Title: Rattus norvegicus Frrs1l DOMON domain-containing protein FRRS1L [D3ZE85]

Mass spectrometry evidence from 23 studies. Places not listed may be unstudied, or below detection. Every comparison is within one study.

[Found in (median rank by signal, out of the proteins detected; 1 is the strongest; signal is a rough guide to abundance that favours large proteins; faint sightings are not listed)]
medial amygdala; #1600 of 4500 (1 study)
frontal cortex; #1900 of 5800 (2 studies, 1400 to 2300)
brain; #1500 of 3500 (5 studies, 1400 to 2400)
cerebral cortex; #1700 of 3900 (1 study)
spinal cord; #2000 of 5500 (2 studies, 1500 to 2600)
hippocampus; #2100 of 5200 (6 studies, 1100 to 2600)
neocortex; #1800 of 3300 (1 study)
medial prefrontal cortex; #2800 of 4500 (1 study)
trigeminal ganglion; #3200 of 4800 (1 study)
cerebellum molecular layer; #3300 of 5100 (1 study)
INS-1E cells; #6800 of 10000 (1 study)

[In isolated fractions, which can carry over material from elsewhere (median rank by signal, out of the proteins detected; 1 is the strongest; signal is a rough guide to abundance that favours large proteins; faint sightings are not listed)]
brain, synaptic vesicles; #620 of 3200 (1 study)
frontal cortex, synaptosomes; #1600 of 6700 (1 study)

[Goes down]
MCAO with 14 days reperfusion vs sham [right cerebral cortex of adult rats]: 1.6-fold (n=4)
thapsigargin 200 nM (24 h) vs untreated [rat INS-1E insulinoma cells]: 1.4-fold (n=2)

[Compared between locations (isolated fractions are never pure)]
nucleus vs total lysate [Rattus norvegicus INS-1E cells]: 2.7-fold higher (n=3)
liver vs brain [Rattus norvegicus]: quantified only in brain (n=8, technical repeats)